# Candida albicans Metacaspase-1 (MCA1)

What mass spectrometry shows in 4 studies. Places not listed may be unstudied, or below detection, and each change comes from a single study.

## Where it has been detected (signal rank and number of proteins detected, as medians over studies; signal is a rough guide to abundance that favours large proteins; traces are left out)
cultured cells [rank 1200 of 3600 (3 studies, 970 to 1400)]
bone marrow-derived macrophages (Mus musculus with Candida albicans) [rank 3000 of 9300 (1 study)]

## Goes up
Lee medium vs YNB minimal medium, in Candida albicans SC5314 cells: 2.3× (n=4)